A1BG (Alpha-1B-glycoprotein) in Homo sapiens (entries 1 to 193 of 387)

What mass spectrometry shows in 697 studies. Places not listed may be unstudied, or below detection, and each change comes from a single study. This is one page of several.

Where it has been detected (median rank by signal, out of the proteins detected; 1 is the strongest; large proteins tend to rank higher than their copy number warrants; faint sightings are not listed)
IVF culture medium  no. 5 of 88 (1 study)
kidney perfusate  no. 11 of 310 (1 study)
amniotic fluid  no. 30 of 1700 (2 studies, 24 to 35)
drain fluid  no. 30 of 1500 (1 study)
surgical drain fluid  no. 34 of 1700 (1 study)
bronchoalveolar lavage fluid  no. 48 of 1800 (5 studies, 39 to 200)
aqueous humor  no. 31 of 700 (7 studies, 24 to 75)
bronchoalveolar lavage fluid (Homo sapiens with Severe acute respiratory syndrome coronavirus 2)  no. 32 of 720 (1 study)
synovial fluid  no. 22 of 310 (3 studies, 21 to 26)
follicular fluid  no. 30 of 590 (2 studies, 24 to 37)
gingival crevicular fluid  no. 42 of 880 (1 study)
mural thrombus  no. 70 of 1700 (1 study)
lymph node perfusate  no. 67 of 1500 (1 study)
blood serum  no. 32 of 310 (37 studies, middle half 29 to 39)
wound fluid  no. 51 of 750 (1 study)
exhaled breath condensate  no. 31 of 270 (1 study)
skull bone marrow  no. 120 of 4300 (1 study)
cerebrospinal fluid  no. 48 of 650 (33 studies, middle half 35 to 55)
blood plasma  no. 34 of 310 (81 studies, middle half 28 to 42)
bile  no. 90 of 2000 (2 studies, 75 to 100)
platelet-rich fibrin  no. 27 of 180 (1 study)
gingival crevicular fluid (Homo sapiens with microbial community)  no. 100 of 2500 (1 study)
seroma fluid  no. 30 of 210 (1 study)
mitral valve  no. 90 of 1900 (2 studies, 51 to 130)
cardiac microtissue  no. 120 of 3300 (1 study)
exhaled breath condensate (Homo sapiens with Mycobacterium tuberculosis)  no. 34 of 240 (1 study)
aortic valve  no. 140 of 3800 (1 study)
urine  no. 58 of 700 (16 studies, middle half 47 to 110)
blood plasma (Homo sapiens with Severe acute respiratory syndrome coronavirus 2)  no. 40 of 290 (1 study)
sonicate fluid  no. 110 of 1900 (2 studies, 54 to 160)
cerebrospinal fluid (Homo sapiens with Streptococcus pneumoniae)  no. 33 of 160 (1 study)
vitreous humor  no. 64 of 600 (4 studies, 20 to 80)
sperm  no. 140 of 2600 (3 studies, 130 to 5500)
dental pulp  no. 84 of 870 (1 study)
blood  no. 89 of 950 (3 studies, 56 to 630)
ovary  no. 140 of 2300 (1 study)
uterine fluid  no. 150 of 2400 (1 study)
articular cartilage  no. 200 of 3800 (2 studies, 120 to 270)
breast  no. 160 of 2300 (6 studies, 89 to 400)
nasal secretions  no. 120 of 1400 (1 study)
subcutaneous adipose tissue  no. 190 of 3100 (4 studies, 170 to 240)
skull  no. 240 of 4200 (2 studies, 110 to 370)
paraganglioma  no. 220 of 3500 (1 study)
pancreatic tumor  no. 270 of 5100 (4 studies, 250 to 990)
ocular surface  no. 150 of 1600 (1 study)
lymph node  no. 180 of 2000 (1 study)
mammary gland  no. 120 of 950 (1 study)
coronary artery  no. 120 of 880 (1 study)
lung  no. 240 of 3200 (10 studies, middle half 190 to 650)
sural nerve  no. 130 of 920 (1 study)
carotid atherosclerotic plaque  no. 240 of 3000 (2 studies, 180 to 300)
vertebra bone marrow  no. 320 of 5400 (1 study)
pelvis bone marrow  no. 330 of 5500 (1 study)
gastric tumor stroma  no. 180 of 1500 (1 study)
lymph  no. 73 of 250 (1 study)
oocytes  no. 200 of 1900 (1 study)
tear fluid  no. 210 of 2100 (8 studies, middle half 170 to 310)
pancreatic tumor stroma  no. 210 of 1900 (1 study)
left atrium  no. 360 of 5300 (1 study)
decidua  no. 220 of 1900 (1 study)
right atrium  no. 360 of 5200 (2 studies, 360 to 370)
cord blood plasma  no. 62 of 150 (1 study)
thoracic aorta  no. 430 of 6800 (1 study)
femoral artery  no. 320 of 3600 (1 study)
visceral adipose tissue  no. 250 of 2300 (3 studies, 170 to 300)
temporal artery  no. 350 of 4200 (1 study)
pelvis  no. 400 of 5400 (1 study)
sputum  no. 180 of 960 (5 studies, 42 to 820)
carotid artery  no. 210 of 1200 (2 studies, 120 to 310)
anus  no. 310 of 2600 (1 study)
olfactory mucosa  no. 360 of 3300 (1 study)
dermal interstitial fluid  no. 220 of 1300 (1 study)
colon submucosa/wall  no. 340 of 3000 (1 study)
kidney stone  no. 120 of 400 (1 study)
ovarian tumor  no. 530 of 7300 (3 studies, 330 to 1100)
appendix  no. 280 of 2000 (1 study)
breast milk  no. 140 of 460 (1 study)
saliva  no. 160 of 640 (14 studies, middle half 110 to 190)
gastric tumor tissue immune cells  no. 260 of 1600 (1 study)
vertebra  no. 500 of 5700 (1 study)
metastatic pancreatic ductal adenocarcinoma tumor  no. 550 of 7000 (1 study)
skin  no. 360 of 2900 (13 studies, middle half 180 to 530)
cerebral thrombus  no. 160 of 530 (1 study)
trigeminal ganglion  no. 330 of 2300 (1 study)
jejunal mucosa  no. 560 of 6400 (1 study)
peripheral nerve  no. 150 of 450 (1 study)
liver metastasis  no. 590 of 7000 (1 study)
saliva (microbial community with Homo sapiens)  no. 250 of 1200 (2 studies, 10 to 490)
occipital artery  no. 460 of 4200 (1 study)
oral squamous cell carcinoma  no. 490 of 4600 (1 study)
thrombus  no. 310 of 1800 (2 studies, 290 to 330)
medulloblastoma tumor  no. 670 of 8300 (1 study)
bile duct  no. 400 of 2800 (2 studies, 270 to 540)
glomeruli  no. 480 of 3800 (2 studies, 300 to 660)
thyroid gland  no. 490 of 4000 (3 studies, 260 to 880)
ovarian carcinoma  no. 520 of 4400 (1 study)
urinary bladder  no. 430 of 3100 (2 studies, 300 to 570)
muscle-tendon tissue  no. 430 of 3000 (1 study)
ECRF24 cells  no. 460 of 3300 (1 study)
infrarenal aorta  no. 390 of 2300 (1 study)
colon mucosa  no. 500 of 3700 (4 studies, 350 to 900)
gingival fibroblasts (Homo sapiens with Human alphaherpesvirus 1)  no. 590 of 5200 (1 study)
tear fluid and conjunctival cells  no. 280 of 1100 (1 study)
placenta  no. 340 of 1600 (3 studies, 190 to 1000)
thyroid  no. 370 of 1900 (3 studies, 320 to 930)
lung tumor  no. 640 of 5700 (4 studies, 390 to 1100)
medulloblastoma  no. 760 of 7700 (2 studies, 650 to 870)
melanoma  no. 750 of 7300 (3 studies, 520 to 5000)
seminal vesicle  no. 380 of 1800 (1 study)
tumor interstitial fluid  no. 330 of 1400 (2 studies, 180 to 470)
meninges  no. 460 of 2800 (2 studies, 270 to 650)
786-O cells  no. 420 of 2200 (1 study)
colon  no. 610 of 4300 (8 studies, middle half 510 to 760)
glioblastoma  no. 440 of 2300 (3 studies, 430 to 1300)
left ventricle myocardium  no. 490 of 2700 (3 studies, 260 to 680)
adrenal gland  no. 760 of 6300 (3 studies, 630 to 1600)
abdominal aorta  no. 240 of 600 (1 study)
gastric tumor tissue  no. 380 of 1500 (1 study)
synovial membrane  no. 860 of 7000 (1 study)
red blood cells  no. 280 of 710 (2 studies)
melanoma tumor  no. 550 of 2700 (1 study)
adrenal medulla  no. 520 of 2400 (1 study)
right ventricle myocardium  no. 560 of 2600 (1 study)
left atrial appendage  no. 510 of 2200 (1 study)
vertebral bone marrow  no. 300 of 760 (1 study)
prostate  no. 550 of 2500 (4 studies, 330 to 1900)
Hs 766T cells  no. 500 of 2100 (1 study)
left ventricle  no. 810 of 5000 (5 studies, 540 to 940)
outer foreskin  no. 290 of 600 (1 study)
nasal mucosa  no. 600 of 2400 (2 studies, 340 to 850)
testis  no. 550 of 2000 (1 study)
head and neck squamous cell carcinoma tumor  no. 1200 of 9200 (1 study)
interventricular septum  no. 940 of 5400 (1 study)
cervix  no. 280 of 460 (1 study)
inner foreskin  no. 310 of 580 (1 study)
SUIT-2 cells  no. 610 of 2100 (1 study)
chorionic villus  no. 350 of 680 (1 study)
right atrial appendage  no. 850 of 3900 (1 study)
glioblastoma tumor  no. 770 of 3100 (1 study)
liver  no. 950 of 4700 (20 studies, middle half 770 to 1100)
colorectal tumor  no. 890 of 4000 (5 studies, 540 to 2100)
kidney  no. 750 of 2800 (8 studies, middle half 430 to 1600)
stratum corneum  no. 840 of 3500 (1 study)
uterosacral ligament  no. 420 of 870 (1 study)
dermis  no. 600 of 1800 (2 studies, 190 to 1000)
pancreatic tumor epithelium  no. 810 of 3200 (1 study)
high-grade glioma  no. 990 of 4600 (1 study)
placenta barrier model  no. 1200 of 7000 (1 study)
primary hepatocytes  no. 1100 of 5400 (2 studies, 1000 to 1100)
lung adenocarcinoma cells  no. 1100 of 5600 (3 studies, 390 to 3600)
feces (microbial community with Homo sapiens)  no. 600 of 1600 (1 study)
colorectal adenoma  no. 1200 of 6300 (2 studies, 400 to 2000)
intestine  no. 750 of 2400 (2 studies, 240 to 1300)
A2780 cells  no. 1100 of 5000 (2 studies, 390 to 1800)
pleura  no. 1200 of 5500 (1 study)
craniopharyngioma  no. 930 of 3600 (1 study)
heart  no. 1000 of 4200 (3 studies, 430 to 1500)
spleen  no. 890 of 3200 (1 study)
vestibular schwannoma  no. 370 of 530 (1 study)
gingiva  no. 600 of 1400 (1 study)
heart left ventricle  no. 890 of 3100 (5 studies, 510 to 1400)
anterior lens capsule  no. 1200 of 5500 (1 study)
meningioma  no. 650 of 1600 (2 studies, 200 to 1100)
intervertebral disc (Homo sapiens with Mycobacterium tuberculosis)  no. 610 of 1400 (1 study)
intervertebral disc  no. 610 of 1400 (1 study)
motor cortex  no. 920 of 3000 (1 study)
infected red blood cells (Plasmodium falciparum with Homo sapiens)  no. 730 of 1900 (1 study)
fibroblastic foci  no. 760 of 2000 (2 studies, 650 to 860)
skeletal muscle  no. 810 of 2300 (14 studies, middle half 670 to 1100)
pancreatic neuroendocrine neoplasm  no. 1400 of 7000 (1 study)
outer annulus fibrosus  no. 660 of 1500 (1 study)
tumor  no. 1400 of 6200 (1 study)
seminal plasma  no. 480 of 780 (1 study)
semen  no. 620 of 1300 (2 studies, 330 to 900)
type 1 skeletal muscle fibers  no. 770 of 1900 (1 study)
tumor-associated macrophages  no. 1200 of 4700 (2 studies, 740 to 1700)
kidney tubulointerstitium  no. 1500 of 6800 (1 study)
chorionic villi  no. 620 of 1100 (2 studies, 430 to 820)
Capan-2 cells  no. 880 of 2200 (1 study)
CFPAC-1 cells  no. 850 of 2100 (1 study)
monocyte-derived macrophages  no. 1300 of 4700 (4 studies, 1100 to 1900)
type 2 skeletal muscle fibers  no. 820 of 1900 (1 study)
upper respiratory tract swabs (Homo sapiens with Severe acute respiratory syndrome coronavirus 2)  no. 660 of 1200 (1 study)
pancreas  no. 1100 of 3600 (6 studies, 680 to 2300)
esophagus  no. 1300 of 4600 (4 studies, 640 to 1500)
hepatocytes  no. 1200 of 3500 (7 studies, 960 to 1400)
kidney cortex  no. 1400 of 4600 (2 studies, 1200 to 1500)
iPSC-derived macrophages  no. 1200 of 3400 (2 studies, 1100 to 1200)
mature scar  no. 760 of 1400 (1 study)
neutrophils  no. 1300 of 3900 (2 studies, 1100 to 1500)
skeletal muscle fibers  no. 960 of 2200 (5 studies, 190 to 1500)
tonsil  no. 1200 of 3600 (2 studies, 160 to 2300)
metastatic tumor  no. 960 of 2100 (1 study)